## Pyruvate kinase (At5g08570), Arabidopsis thaliana

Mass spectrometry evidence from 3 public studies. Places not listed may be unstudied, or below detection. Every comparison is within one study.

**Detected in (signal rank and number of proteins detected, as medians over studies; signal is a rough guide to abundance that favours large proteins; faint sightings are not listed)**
- seed: rank 600 of 1400 (1 study)
- mature pollen: rank 2600 of 3700 (1 study)

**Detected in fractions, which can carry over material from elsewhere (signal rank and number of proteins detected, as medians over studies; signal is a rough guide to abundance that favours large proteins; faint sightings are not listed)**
- cell suspension culture, soluble fraction: rank 1200 of 6000 (1 study)